== Neurospora crassa NCU07851 – Superoxide dismutase 1 copper chaperone [Q7SBV7] ==

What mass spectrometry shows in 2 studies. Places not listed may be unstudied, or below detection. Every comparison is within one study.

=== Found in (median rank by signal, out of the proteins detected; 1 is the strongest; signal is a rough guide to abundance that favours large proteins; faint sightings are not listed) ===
* conidia — #1200 of 3600 (1 study)
* cultured cells — #1300 of 3600 (1 study)
* mycelium — #1500 of 3600 (1 study)